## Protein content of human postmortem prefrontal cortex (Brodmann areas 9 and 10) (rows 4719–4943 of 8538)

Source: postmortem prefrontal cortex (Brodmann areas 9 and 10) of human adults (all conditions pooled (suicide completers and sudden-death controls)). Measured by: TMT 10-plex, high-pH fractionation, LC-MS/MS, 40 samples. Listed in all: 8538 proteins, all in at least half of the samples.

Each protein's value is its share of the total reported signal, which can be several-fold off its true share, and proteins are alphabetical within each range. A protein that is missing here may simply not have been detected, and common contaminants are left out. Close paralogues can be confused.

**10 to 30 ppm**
AADAT (Kynurenine/alpha-aminoadipate aminotransferase, mitochondrial) [Q8N5Z0]; ABL1 (Tyrosine-protein kinase ABL1) [P00519]; ACVR2A (Activin receptor type-2A) [P27037]; ADCK1 (AarF domain-containing protein kinase 1) [Q86TW2]; ADI1 (Acireductone dioxygenase) [Q9BV57]; ALG5 (Dolichyl-phosphate beta-glucosyltransferase) [Q9Y673]; ALYREF (THO complex subunit 4) [E9PB61]; ANAPC1 (Anaphase-promoting complex subunit 1) [Q9H1A4]; ANAPC7 (Anaphase-promoting complex subunit 7) [Q9UJX3]; ANKH (Mineralization regulator ANKH) [Q9HCJ1]; ANKRD13D (Ankyrin repeat domain-containing protein 13D) [Q6ZTN6]; ANPEP (Aminopeptidase N) [P15144]; ARHGAP33 (Rho GTPase-activating protein 33) [O14559]; ARHGEF10L (Rho guanine nucleotide exchange factor 10-like protein) [Q9HCE6]; ARID1B (AT-rich interactive domain-containing protein 1B) [Q8NFD5]; ARL10 (ADP-ribosylation factor-like protein 10) [Q8N8L6]; ARL4C (ADP-ribosylation factor-like protein 4C) [P56559]; ARL6 (ADP-ribosylation factor-like protein 6) [Q9H0F7]; ARMT1 (Damage-control phosphatase ARMT1) [Q9H993]; ARPC1B (Actin-related protein 2/3 complex subunit 1B) [O15143]; ATG13 (Autophagy-related protein 13) [O75143]; ATP5MJ (ATP synthase F(0) complex subunit j, mitochondrial) [P56378].
ATPAF2 (ATP synthase mitochondrial F1 complex assembly factor 2) [Q8N5M1]; BAALC (Brain and acute leukemia cytoplasmic protein) [Q8WXS3]; BAD (Bcl2-associated agonist of cell death) [Q92934]; BCL2L1 (Bcl-2-like protein 1) [Q07817]; BOP1 (Ribosome biogenesis protein BOP1) [Q14137]; BRD4 (Bromodomain-containing protein 4) [O60885]; BTBD2 (BTB/POZ domain-containing protein 2) [Q9BX70]; C17orf100 (Uncharacterized protein C17orf100) [A8MU93]; C2orf69 (Mitochondrial protein C2orf69) [Q8N8R5]; CAPN7 (Calpain-7) [Q9Y6W3]; CAPS (Calcyphosin) [Q13938]; CCDC50 (Coiled-coil domain-containing protein 50) [Q8IVM0]; CDC34 (Ubiquitin-conjugating enzyme E2 R1) [P49427]; CDC40 (Pre-mRNA-processing factor 17) [O60508]; CDC73 (Parafibromin) [Q6P1J9]; CDH7 (Cadherin-7) [Q9ULB5]; CDK5R2 (Cyclin-dependent kinase 5 activator 2) [Q13319]; CELF3 (CUGBP Elav-like family member 3) [H0Y623]; CHAMP1 (Chromosome alignment-maintaining phosphoprotein 1) [Q96JM3]; CHERP (Calcium homeostasis endoplasmic reticulum protein) [J3QK89]; CIAO3 (Cytosolic iron-sulfur assembly component 3) [Q9H6Q4]; COA1 (Cytochrome c oxidase assembly factor 1 homolog) [Q9GZY4].
COMMD3 (COMM domain-containing protein 3) [Q9UBI1]; CPQ (Carboxypeptidase Q) [A0A087WYY1]; CRH (Corticoliberin) [P06850]; CSNK1G3 (Casein kinase I isoform gamma-3) [Q9Y6M4]; CTNNA3 (Catenin alpha-3) [Q9UI47]; CTR9 (RNA polymerase-associated protein CTR9 homolog) [Q6PD62]; CWC27 (Spliceosome-associated protein CWC27 homolog) [Q6UX04]; CYGB (Cytoglobin) [Q8WWM9]; DACT3 (Dapper homolog 3) [Q96B18]; DCX (Neuronal migration protein doublecortin) [O43602]; DERA (Deoxyribose-phosphate aldolase) [Q9Y315]; DHX38 (Pre-mRNA-splicing factor ATP-dependent RNA helicase PRP16) [Q92620]; DNAJC30 (DnaJ homolog subfamily C member 30, mitochondrial) [Q96LL9]; DNPEP (Aspartyl aminopeptidase) [E7ETB3]; DTNB (Dystrobrevin beta) [O60941]; EBNA1BP2 (EBNA1 binding protein 2, isoform CRA_d) [H7C2Q8]; EFHD1 (EF-hand domain-containing protein D1) [Q9BUP0]; EFNB1 (Ephrin-B1) [P98172]; ELAVL3 (ELAV-like protein 3) [Q14576]; ELMOD2 (ELMO domain-containing protein 2) [Q8IZ81]; FASTKD5 (FAST kinase domain-containing protein 5, mitochondrial) [Q7L8L6]; FBXL2 (F-box/LRR-repeat protein 2) [Q9UKC9].
FBXL20 (F-box and leucine-rich repeat protein 20, isoform CRA_a) [J3KTA1]; FBXO21 (F-box only protein 21) [O94952]; FBXO31 (F-box only protein 31) [Q5XUX0]; FCHO1 (FCH domain only protein 1) [M0QZI3]; FKBP10 (Peptidyl-prolyl cis-trans isomerase FKBP10) [Q96AY3]; FLRT3 (Leucine-rich repeat transmembrane protein FLRT3) [Q9NZU0]; FMN1 (Formin-1) [Q68DA7]; GALNT16 (Polypeptide N-acetylgalactosaminyltransferase 16) [Q8N428]; GAS2L1 (GAS2-like protein 1) [A0A5E8]; GCAT (2-amino-3-ketobutyrate coenzyme A ligase, mitochondrial) [O75600]; GDPGP1 (GDP-D-glucose phosphorylase 1) [Q6ZNW5]; GGA2 (ADP-ribosylation factor-binding protein GGA2) [Q9UJY4]; GGT1 (Glutathione hydrolase 1 proenzyme) [P19440]; GLCE (D-glucuronyl C5-epimerase) [O94923]; GLUD2 (Glutamate dehydrogenase 2, mitochondrial) [P49448]; GNB1L (Guanine nucleotide-binding protein subunit beta-like protein 1) [Q9BYB4]; GNG10 (Guanine nucleotide-binding protein G(I)/G(S)/G(O) subunit gamma-10) [P50151]; GOLPH3 (Golgi phosphoprotein 3) [Q9H4A6]; GPC4 (Glypican-4) [O75487]; HECA (Headcase protein homolog) [Q9UBI9]; HLA-C (HLA class I histocompatibility antigen, C alpha chain) [P10321]; HMGB3 (High mobility group protein B3) [O15347].
IFI16 (Gamma-interferon-inducible protein 16) [Q16666]; INPP4B (Type II inositol 3,4-bisphosphate 4-phosphatase) [E7EQN9]; IPO11 (Importin-11) [Q9UI26]; ITPA (Inosine triphosphate pyrophosphatase) [Q9BY32]; JMJD7 (Bifunctional peptidase and (3S)-lysyl hydroxylase JMJD7) [P0C870]; KCMF1 (E3 ubiquitin-protein ligase KCMF1) [Q9P0J7]; KCNIP4 (Kv channel-interacting protein 4) [Q6PIL6]; KHK (Ketohexokinase) [P50053]; KIAA0930 (Uncharacterized protein KIAA0930) [Q6ICG6]; KIFC2 (Kinesin-like protein KIFC2) [Q96AC6]; KLHL22 (Kelch-like protein 22) [Q53GT1]; KPNA2 (Importin subunit alpha-1) [P52292]; LIG3 (DNA ligase 3) [P49916]; LMTK2 (Serine/threonine-protein kinase LMTK2) [Q8IWU2]; LRP11 (Low-density lipoprotein receptor-related protein 11) [Q86VZ4]; LRRC73 (Leucine-rich repeat-containing protein 73) [Q5JTD7]; LRRC8C (Volume-regulated anion channel subunit LRRC8C) [Q8TDW0]; LRRN1 (Leucine-rich repeat neuronal protein 1) [Q6UXK5]; LYSMD2 (LysM and putative peptidoglycan-binding domain-containing protein 2) [Q8IV50]; MAFG (Transcription factor MafG) [O15525]; MAP3K12 (Mitogen-activated protein kinase kinase kinase 12) [Q12852]; MAPKAPK2 (MAP kinase-activated protein kinase 2) [P49137].
MEMO1 (Protein MEMO1) [Q9Y316]; METAP1 (Methionine aminopeptidase 1) [P53582]; MGRN1 (E3 ubiquitin-protein ligase MGRN1) [K7EPJ5]; MORC3 (MORC family CW-type zinc finger protein 3) [Q14149]; MPZL1 (Myelin protein zero-like protein 1) [O95297]; MRPL14 (Large ribosomal subunit protein uL14m) [Q6P1L8]; MRPL18 (Large ribosomal subunit protein uL18m) [Q9H0U6]; MRPL27 (Large ribosomal subunit protein bL27m) [Q9P0M9]; MRPS12 (Small ribosomal subunit protein uS12m) [O15235]; MRPS33 (Small ribosomal subunit protein mS33) [Q9Y291]; MSH3 (DNA mismatch repair protein Msh3) [P20585]; MTNAP1 (Mitochondrial nucleoid-associated protein 1) [Q9BSJ5]; MTR (Methionine synthase) [Q99707]; MVB12B (Multivesicular body subunit 12B) [Q9H7P6]; MYBPC1 (Myosin-binding protein C, slow-type) [Q00872]; N4BP1 (NEDD4-binding protein 1) [O75113]; NARS2 (Asparaginyl-tRNA synthetase) [Q96I59]; NFIC (Nuclear factor 1 C-type) [P08651]; NLK (Serine/threonine-protein kinase NLK) [Q9UBE8]; NMD3 (60S ribosomal export protein NMD3) [C9JA08]; NTNG2 (Netrin-G2) [Q96CW9]; NUP35 (Nucleoporin NUP35) [Q8NFH5].
OBSL1 (Obscurin-like protein 1) [O75147]; OGFRL1 (Opioid growth factor receptor-like protein 1) [Q5TC84]; PCBD2 (Pterin-4-alpha-carbinolamine dehydratase 2) [Q9H0N5]; PES1 (Pescadillo homolog) [O00541]; PGS1 (CDP-diacylglycerol--glycerol-3-phosphate 3-phosphatidyltransferase, mitochondrial) [Q32NB8]; PHKG1 (Phosphorylase b kinase gamma catalytic chain, skeletal muscle/heart isoform) [Q16816]; PHYH (Phytanoyl-CoA dioxygenase, peroxisomal) [O14832]; PLEKHG5 (Pleckstrin homology domain-containing family G member 5) [O94827]; PLEKHM2 (Pleckstrin homology domain-containing family M member 2) [Q8IWE5]; POLR1C (DNA-directed RNA polymerases I and III subunit RPAC1) [O15160]; PPP1R37 (Protein phosphatase 1 regulatory subunit 37) [O75864]; PPP2CB (Serine/threonine-protein phosphatase 2A catalytic subunit beta isoform) [P62714]; PPP3R1 (Calcineurin subunit B type 1) [D3YTA9]; PRPS2 (Ribose-phosphate pyrophosphokinase 2) [P11908]; PSMB9 (Proteasome subunit beta type-9) [P28065]; PTK7 (Inactive tyrosine-protein kinase 7) [Q13308]; PTP4A3 (Protein tyrosine phosphatase type IVA 3) [O75365]; PTPRR (Receptor-type tyrosine-protein phosphatase R) [Q15256]; PTPRU (Receptor-type tyrosine-protein phosphatase U) [Q92729]; PTRH2 (Peptidyl-tRNA hydrolase 2, mitochondrial) [J3KQ48]; PUDP (Pseudouridine-5'-phosphatase) [Q08623]; RAB6C (Ras-related protein Rab-6C) [Q9H0N0].
RAB9B (Ras-related protein Rab-9B) [Q9NP90]; RAPGEF5 (Rap guanine nucleotide exchange factor 5) [A8MQ07]; RASIP1 (Ras-interacting protein 1) [Q5U651]; RBBP9 (Serine hydrolase RBBP9) [O75884]; RELL2 (RELT-like protein 2) [Q8NC24]; RETREG2 (Reticulophagy regulator 2) [Q8NC44]; RETREG3 (Reticulophagy regulator 3) [Q86VR2]; RGL2 (Ral guanine nucleotide dissociation stimulator-like 2) [O15211]; RHBDD2 (Rhomboid domain-containing protein 2) [Q6NTF9]; RNF25 (E3 ubiquitin-protein ligase RNF25) [Q96BH1]; ROMO1 (Reactive oxygen species modulator 1) [P60602]; RPRD1B (Regulation of nuclear pre-mRNA domain-containing protein 1B) [Q9NQG5]; SAA2-SAA4 (Protein SAA2-SAA4) [A0A096LPE2]; SCPEP1 (Retinoid-inducible serine carboxypeptidase) [Q9HB40]; SETD7 (Histone-lysine N-methyltransferase SETD7) [Q8WTS6]; SH3D19 (SH3 domain-containing protein 19) [Q5HYK7]; SHC2 (SHC-transforming protein 2) [P98077]; SIN3A (Paired amphipathic helix protein Sin3a) [Q96ST3]; SLC25A14 (Brain mitochondrial carrier protein 1) [O95258]; SLC25A40 (Mitochondrial glutathione transporter SLC25A40) [Q8TBP6]; SLC9A7 (Sodium/hydrogen exchanger 7) [A0A087WXD1]; SMG7 (Protein SMG7) [E9PD50].
SMG8 (Nonsense-mediated mRNA decay factor SMG8) [Q8ND04]; SMPD4 (Sphingomyelin phosphodiesterase 4) [Q9NXE4]; SNAP23 (Synaptosomal-associated protein 23) [O00161]; SNRPD1 (Small nuclear ribonucleoprotein Sm D1) [P62314]; SNRPF (Small nuclear ribonucleoprotein F) [P62306]; SNW1 (SNW domain-containing protein 1) [Q13573]; SOWAHB (Ankyrin repeat domain-containing protein SOWAHB) [A6NEL2]; SPATA2L (Spermatogenesis-associated protein 2-like protein) [Q8IUW3]; SPHKAP (A-kinase anchor protein SPHKAP) [Q2M3C7]; SPTLC2 (Serine palmitoyltransferase 2) [O15270]; SQSTM1 (Sequestosome-1) [Q13501]; SRP19 (Signal recognition particle 19 kDa protein) [P09132]; STARD10 (PCTP-like protein) [A0A087WXR2]; STIM2 (Stromal interaction molecule 2) [Q9P246]; SYMPK (Symplekin) [Q92797]; TATDN3 (Deoxyribonuclease TATDN3) [Q17R31]; TCEA1 (Transcription elongation factor A protein 1) [P23193]; TFE3 (Transcription factor E3) [P19532]; TIMM22 (Mitochondrial import inner membrane translocase subunit Tim22) [Q9Y584]; TMEM33 (Transmembrane protein 33) [P57088]; TOMM6 (Mitochondrial import receptor subunit TOM6 homolog) [Q96B49]; TRAPPC6B (Trafficking protein particle complex subunit 6B) [Q86SZ2].
TRIM33 (E3 ubiquitin-protein ligase TRIM33) [Q9UPN9]; TRRAP (Transformation/transcription domain-associated protein) [Q9Y4A5]; TTC38 (Tetratricopeptide repeat protein 38) [Q5R3I4]; TTC9B (Tetratricopeptide repeat protein 9B) [Q8N6N2]; TXLNG (Gamma-taxilin) [Q9NUQ3]; UAP1 (UDP-N-acetylhexosamine pyrophosphorylase) [Q16222]; UBAP1 (Ubiquitin-associated protein 1) [Q9NZ09]; UEVLD (Ubiquitin-conjugating enzyme E2 variant 3) [Q8IX04]; UGDH (UDP-glucose 6-dehydrogenase) [O60701]; UPRT (Uracil phosphoribosyltransferase homolog) [Q96BW1]; VAV2 (Guanine nucleotide exchange factor VAV2) [P52735]; VPS26C (Vacuolar protein sorting-associated protein 26C) [O14972]; WDR35 (WD repeat-containing protein 35) [Q9P2L0]; WDR43 (WD repeat-containing protein 43) [Q15061]; WDR5 (WD repeat-containing protein 5) [P61964]; WTAP (Pre-mRNA-splicing regulator WTAP) [Q15007]; WWP1 (NEDD4-like E3 ubiquitin-protein ligase WWP1) [Q9H0M0]; XK (Endoplasmic reticulum membrane adapter protein XK) [P51811]; YTHDF1 (YTH domain-containing family protein 1) [Q9BYJ9]; YTHDF2 (YTH domain-containing family protein 2) [Q9Y5A9]; ZC3H11A (Zinc finger CCCH domain-containing protein 11A) [O75152]; ZC3H7A (Zinc finger CCCH domain-containing protein 7A) [Q8IWR0].
ZER1 (Protein zer-1 homolog) [Q7Z7L7]; ZMYND8 (MYND-type zinc finger-containing chromatin reader ZMYND8) [Q9ULU4]; ZNF598 (E3 ubiquitin-protein ligase ZNF598) [Q86UK7]; ZNFX1 (NFX1-type zinc finger-containing protein 1) [Q9P2E3]; ZSWIM8 (Zinc finger SWIM domain-containing protein 8) [A7E2V4].